Salmo salar LOC106570595, Protein SET-like [A0A1S3M5S2]

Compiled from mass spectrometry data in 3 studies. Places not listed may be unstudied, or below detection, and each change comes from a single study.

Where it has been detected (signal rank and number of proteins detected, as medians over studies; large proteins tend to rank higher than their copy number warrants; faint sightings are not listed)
foodcrust  #120 of 190 (1 study)
skin mucus  #480 of 860 (1 study)
pituitary gland  #2400 of 9400 (1 study)
cerebellum  #2500 of 9300 (1 study)
telencephalon  #4800 of 9700 (1 study)
optic tectum  #6500 of 9400 (1 study)